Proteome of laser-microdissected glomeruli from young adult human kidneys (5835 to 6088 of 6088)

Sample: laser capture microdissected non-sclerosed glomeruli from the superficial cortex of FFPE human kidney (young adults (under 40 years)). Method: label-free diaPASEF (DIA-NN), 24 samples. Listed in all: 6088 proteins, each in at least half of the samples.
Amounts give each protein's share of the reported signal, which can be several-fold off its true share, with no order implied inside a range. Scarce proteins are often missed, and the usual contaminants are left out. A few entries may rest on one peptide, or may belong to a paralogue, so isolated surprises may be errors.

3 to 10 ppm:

| gene | description |
| --- | --- |
| ABHD6 | Monoacylglycerol lipase ABHD6 |
| ACOX3 | Peroxisomal acyl-coenzyme A oxidase 3 |
| ADCY9 | Adenylate cyclase type 9 |
| AKAP10 | A-kinase anchor protein 10, mitochondrial |
| AKAP8L | A-kinase anchor protein 8-like |
| ALG13 | UDP-N-acetylglucosamine transferase subunit ALG13 |
| AP1M2 | AP-1 complex subunit mu-2 |
| AP4M1 | AP-4 complex subunit mu-1 |
| ATAT1 | Alpha-tubulin N-acetyltransferase 1 |
| ATP1B2 | Sodium/potassium-transporting ATPase subunit beta-2 |
| ATP8A2 | Phospholipid-transporting ATPase IB |
| BBLN | Bublin coiled-coil protein |
| C15orf40 | UPF0235 protein C15orf40 |
| C1orf50 | Uncharacterized protein C1orf50 |
| CALCOCO2 | Calcium-binding and coiled-coil domain-containing protein 2 |
| CASP10 | Caspase-10 |
| CDC26 | Anaphase-promoting complex subunit CDC26 |
| CIZ1 | Cip1-interacting zinc finger protein |
| COL26A1 | Collagen alpha-1(XXVI) chain |
| CPEB4 | Cytoplasmic polyadenylation element-binding protein 4 |
| CPNE6 | Copine-6 |
| CTNNBIP1 | Beta-catenin-interacting protein 1 |
| DAGLB | Diacylglycerol lipase-beta |
| DCHS1 | Protocadherin-16 |
| DESI1 | Desumoylating isopeptidase 1 |
| DGKQ | Diacylglycerol kinase theta |
| DGKZ | Diacylglycerol kinase zeta |
| DICER1 | Endoribonuclease Dicer |
| DLC1 | Rho GTPase-activating protein 7 |
| DNTTIP2 | Deoxynucleotidyltransferase terminal-interacting protein 2 |
| DSTYK | Dual serine/threonine and tyrosine protein kinase |
| DYRK1A | Dual specificity tyrosine-phosphorylation-regulated kinase 1A |
| EMC3 | ER membrane protein complex subunit 3 |
| EPCAM | Epithelial cell adhesion molecule |
| ESRP1 | Epithelial splicing regulatory protein 1 |
| EXOSC1 | Exosome complex component CSL4 |
| EXOSC9 | Exosome complex component RRP45 |
| FAM83H | Protein FAM83H |
| FBXL18 | F-box/LRR-repeat protein 18 |
| FBXO4 | F-box only protein 4 |
| FKBPL | FK506-binding protein-like |
| FOXRED1 | FAD-dependent oxidoreductase domain-containing protein 1 |
| FSTL1 | Follistatin-related protein 1 |
| GAS6 | Growth arrest-specific protein 6 |
| GBA3 | Cytosolic beta-glucosidase |
| GLT8D1 | Glycosyltransferase 8 domain-containing protein 1 |
| GRK6 | G protein-coupled receptor kinase 6 |
| GTPBP2 | GTP-binding protein 2 |
| HCFC2 | Host cell factor 2 |
| HDAC2 | Histone deacetylase 2 |
| HEMK2 | Methyltransferase HEMK2 |
| HEPACAM2 | HEPACAM family member 2 |
| HERPUD1 | Homocysteine-responsive endoplasmic reticulum-resident ubiquitin-like domain member 1 protein |
| HFE | Hereditary hemochromatosis protein |
| IFNGR1 | Interferon gamma receptor 1 |
| IFT172 | Intraflagellar transport protein 172 homolog |
| IFT20 | Intraflagellar transport protein 20 homolog |
| IGLV1-36 | Immunoglobulin lambda variable 1-36 |
| IGLV6-57 | Immunoglobulin lambda variable 6-57 |
| INTS6 | Integrator complex subunit 6 |
| INTS7 | Integrator complex subunit 7 |
| IRAG2 | Inositol 1,4,5-triphosphate receptor associated 2 |
| JPH1 | Junctophilin-1 |
| JUND | Transcription factor JunD |
| KAZN | Kazrin |
| LAMA1 | Laminin subunit alpha-1 |
| LBH | Protein LBH |
| LIPE | Hormone-sensitive lipase |
| LZTR1 | Leucine-zipper-like transcriptional regulator 1 |
| MAN1C1 | Mannosyl-oligosaccharide 1,2-alpha-mannosidase IC |
| MAP2K7 | Dual specificity mitogen-activated protein kinase kinase 7 |
| MAP3K7 | Mitogen-activated protein kinase kinase kinase 7 |
| MAP4K2 | Mitogen-activated protein kinase kinase kinase kinase 2 |
| MASP1 | Mannan-binding lectin serine protease 1 |
| MASP2 | Mannan-binding lectin serine protease 2 |
| MB | Myoglobin |
| MBL2 | Mannose-binding protein C |
| MED21 | Mediator of RNA polymerase II transcription subunit 21 |
| MICAL2 | [F-actin]-monooxygenase MICAL2 |
| MID1 | E3 ubiquitin-protein ligase Midline-1 |
| MID2 | Probable E3 ubiquitin-protein ligase MID2 |
| MLH1 | DNA mismatch repair protein Mlh1 |
| MLST8 | Target of rapamycin complex subunit LST8 |
| MORF4L1 | Mortality factor 4-like protein 1 |
| MOXD1 | DBH-like monooxygenase protein 1 |
| MPHOSPH8 | M-phase phosphoprotein 8 |
| MRPS35 | Small ribosomal subunit protein mS35 |
| MT1F | Metallothionein-1F |
| MTMR3 | Phosphatidylinositol-3,5-bisphosphate 3-phosphatase MTMR3 |
| MUC13 | Mucin-13 |
| NDUFAF1 | Complex I intermediate-associated protein 30, mitochondrial |
| NELFCD | Negative elongation factor C/D |
| NFIX | Nuclear factor 1 X-type |
| NOC3L | Nucleolar complex protein 3 homolog |
| NOL10 | Nucleolar protein 10 |
| NOL9 | Polynucleotide 5'-hydroxyl-kinase NOL9 |
| NT5C3B | 7-methylguanosine phosphate-specific 5'-nucleotidase |
| PAFAH2 | Platelet-activating factor acetylhydrolase 2, cytoplasmic |
| PAN2 | PAN2-PAN3 deadenylation complex catalytic subunit PAN2 |
| PAQR7 | Membrane progestin receptor alpha |
| PARN | Poly(A)-specific ribonuclease PARN |
| PAXIP1 | PAX-interacting protein 1 |
| PBX1 | Pre-B-cell leukemia transcription factor 1 |
| PCDH12 | Protocadherin-12 |
| PCID2 | PCI domain-containing protein 2 |
| PCOLCE2 | Procollagen C-endopeptidase enhancer 2 |
| PEBP4 | Phosphatidylethanolamine-binding protein 4 |
| PEX10 | Peroxisome biogenesis factor 10 |
| PEX16 | Peroxisomal membrane protein PEX16 |
| PEX26 | Peroxisome assembly protein 26 |
| PGPEP1 | Pyroglutamyl-peptidase 1 |
| PGS1 | CDP-diacylglycerol--glycerol-3-phosphate 3-phosphatidyltransferase, mitochondrial |
| PHC3 | Polyhomeotic-like protein 3 |
| PHF10 | PHD finger protein 10 |
| PIKFYVE | 1-phosphatidylinositol 3-phosphate 5-kinase |
| PITPNC1 | Cytoplasmic phosphatidylinositol transfer protein 1 |
| PJA1 | E3 ubiquitin-protein ligase Praja-1 |
| PLA2G4C | Cytosolic phospholipase A2 gamma |
| PLCB1 | 1-phosphatidylinositol 4,5-bisphosphate phosphodiesterase beta-1 |
| PLEKHO1 | Pleckstrin homology domain-containing family O member 1 |
| PNO1 | RNA-binding protein PNO1 |
| POLD1 | DNA polymerase delta catalytic subunit |
| PPP2R1B | Serine/threonine-protein phosphatase 2A 65 kDa regulatory subunit A beta isoform |
| PRAP1 | Proline-rich acidic protein 1 |
| PTGER4 | Prostaglandin E2 receptor EP4 subtype |
| PTPRJ | Receptor-type tyrosine-protein phosphatase eta |
| PTRH2 | Peptidyl-tRNA hydrolase 2, mitochondrial |
| PUM3 | Pumilio homolog 3 |
| PZP | Pregnancy zone protein |
| QRICH1 | Transcriptional regulator QRICH1 |
| RABEPK | Rab9 effector protein with kelch motifs |
| RCOR1 | REST corepressor 1 |
| REG1A | Lithostathine-1-alpha |
| REL | Proto-oncogene c-Rel |
| RILP | Rab-interacting lysosomal protein |
| RINT1 | RAD50-interacting protein 1 |
| RNF113A | E3 ubiquitin-protein ligase RNF113A |
| RPL7L1 | Ribosomal protein uL30-like |
| RRP7A | Ribosomal RNA-processing protein 7 homolog A |
| RRP8 | Ribosomal RNA-processing protein 8 |
| RTF2 | Replication termination factor 2 |
| SAMD9 | Sterile alpha motif domain-containing protein 9 |
| SARM1 | NAD(+) hydrolase SARM1 |
| SBNO1 | Protein strawberry notch homolog 1 |
| SGK3 | Serine/threonine-protein kinase Sgk3 |
| SH3BP5L | SH3 domain-binding protein 5-like |
| SLC16A1 | Monocarboxylate transporter 1 |
| SLC25A35 | Solute carrier family 25 member 35 |
| SLC25A44 | Solute carrier family 25 member 44 |
| SLC30A7 | Zinc transporter 7 |
| SLC5A9 | Sodium/glucose cotransporter 4 |
| SMAD2 | Mothers against decapentaplegic homolog 2 |
| SNX14 | Sorting nexin-14 |
| STK17B | Serine/threonine-protein kinase 17B |
| STK3 | Serine/threonine-protein kinase 3 |
| STXBP4 | Syntaxin-binding protein 4 |
| TAB3 | TGF-beta-activated kinase 1 and MAP3K7-binding protein 3 |
| TAF6 | Transcription initiation factor TFIID subunit 6 |
| TEX10 | Testis-expressed protein 10 |
| TEX2 | Testis-expressed protein 2 |
| TFB1M | Dimethyladenosine transferase 1, mitochondrial |
| TMEM126B | Complex I assembly factor TMEM126B, mitochondrial |
| TMEM165 | Putative divalent cation/proton antiporter TMEM165 |
| TNIK | TRAF2 and NCK-interacting protein kinase |
| TNNT2 | Troponin T, cardiac muscle |
| TRAF6 | TNF receptor-associated factor 6 |
| TRIO | Triple functional domain protein |
| TRMT6 | tRNA (adenine(58)-N(1))-methyltransferase non-catalytic subunit TRM6 |
| TRPT1 | tRNA 2'-phosphotransferase 1 |
| TRPV4 | Transient receptor potential cation channel subfamily V member 4 |
| TTC5 | Tetratricopeptide repeat protein 5 |
| TUBGCP4 | Gamma-tubulin complex component 4 |
| UBE2F | NEDD8-conjugating enzyme UBE2F |
| USHBP1 | Harmonin-binding protein USHBP1 |
| VILL | Villin-like protein |
| WAC | WW domain-containing adapter protein with coiled-coil |
| WDR47 | WD repeat-containing protein 47 |
| ZBTB8OS | Protein archease |
| ZHX2 | Zinc fingers and homeoboxes protein 2 |
| ZNF687 | Zinc finger protein 687 |

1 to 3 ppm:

| gene | protein |
| --- | --- |
| AACS | Acetoacetyl-CoA synthetase |
| AK5 | Adenylate kinase isoenzyme 5 |
| ANGPTL4 | Angiopoietin-related protein 4 |
| ARMH3 | Armadillo-like helical domain-containing protein 3 |
| ATP6V1G3 | V-type proton ATPase subunit G 3 |
| ATP8A1 | Phospholipid-transporting ATPase IA |
| BIN2 | Bridging integrator 2 |
| BNIP2 | BCL2/adenovirus E1B 19 kDa protein-interacting protein 2 |
| BNIP3 | BCL2/adenovirus E1B 19 kDa protein-interacting protein 3 |
| BRAF | Serine/threonine-protein kinase B-raf |
| BRAT1 | Integrator complex assembly factor BRAT1 |
| BUD31 | Protein BUD31 homolog |
| CAB39L | Calcium-binding protein 39-like |
| CACTIN | Splicing factor Cactin |
| CCL14 | C-C motif chemokine 14 |
| CCNT1 | Cyclin-T1 |
| CDYL | Chromodomain Y-like protein |
| CEP44 | Centrosomal protein of 44 kDa |
| CHCHD7 | Coiled-coil-helix-coiled-coil-helix domain-containing protein 7 |
| COQ10B | Coenzyme Q-binding protein COQ10 homolog B, mitochondrial |
| COX16 | Cytochrome c oxidase assembly protein COX16 homolog, mitochondrial |
| CTBS | Di-N-acetylchitobiase |
| DDR1 | Epithelial discoidin domain-containing receptor 1 |
| DDX20 | Probable ATP-dependent RNA helicase DDX20 |
| DDX31 | ATP-dependent DNA helicase DDX31 |
| DHPS | Deoxyhypusine synthase |
| DNAAF5 | Dynein axonemal assembly factor 5 |
| DOCK8-AS1 | Uncharacterized protein DOCK8-AS1 |
| ELMO3 | Engulfment and cell motility protein 3 |
| EMC10 | ER membrane protein complex subunit 10 |
| GAB2 | GRB2-associated-binding protein 2 |
| GET4 | Golgi to ER traffic protein 4 homolog |
| GPR180 | Integral membrane protein GPR180 |
| GRAMD2B | GRAM domain-containing protein 2B |
| GZMA | Granzyme A |
| INTS12 | Integrator complex subunit 12 |
| LPIN2 | Phosphatidate phosphatase LPIN2 |
| MAPK11 | Mitogen-activated protein kinase 11 |
| MBNL3 | Muscleblind-like protein 3 |
| MRTFA | Myocardin-related transcription factor A |
| MSL1 | Male-specific lethal 1 homolog |
| MTPAP | Poly(A) RNA polymerase, mitochondrial |
| MUSTN1 | Musculoskeletal embryonic nuclear protein 1 |
| NHS | Actin remodeling regulator NHS |
| NPC1 | NPC intracellular cholesterol transporter 1 |
| NSD3 | Histone-lysine N-methyltransferase NSD3 |
| NTMT1 | N-terminal Xaa-Pro-Lys N-methyltransferase 1 |
| P4HTM | Transmembrane prolyl 4-hydroxylase |
| PJA2 | E3 ubiquitin-protein ligase Praja-2 |
| PLD1 | Phospholipase D1 |
| PNPLA7 | Patatin-like phospholipase domain-containing protein 7 |
| POLR2J | DNA-directed RNA polymerase II subunit RPB11-a |
| PPP1R9A | Neurabin-1 |
| PRR12 | Proline-rich protein 12 |
| PRRC2B | Protein PRRC2B |
| PTPN3 | Tyrosine-protein phosphatase non-receptor type 3 |
| RBBP6 | E3 ubiquitin-protein ligase RBBP6 |
| RNF115 | E3 ubiquitin-protein ligase RNF115 |
| RPF2 | Ribosome production factor 2 homolog |
| SFT2D2 | Vesicle transport protein SFT2B |
| SLU7 | Pre-mRNA-splicing factor SLU7 |
| SNRK | SNF-related serine/threonine-protein kinase |
| TCIM | Transcriptional and immune response regulator |
| TLNRD1 | Talin rod domain-containing protein 1 |
| TMED2 | Transmembrane emp24 domain-containing protein 2 |
| TMED3 | Transmembrane emp24 domain-containing protein 3 |
| UBAP1 | Ubiquitin-associated protein 1 |
| UBR5 | E3 ubiquitin-protein ligase UBR5 |
| UTP15 | U3 small nucleolar RNA-associated protein 15 homolog |
| VAMP4 | Vesicle-associated membrane protein 4 |
| WASHC2C | WASH complex subunit 2C |
| ZDHHC3 | Palmitoyltransferase ZDHHC3 |

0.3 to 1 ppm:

| symbol | description |
| --- | --- |
| CCNK | Cyclin-K |
| HERC2 | E3 ubiquitin-protein ligase HERC2 |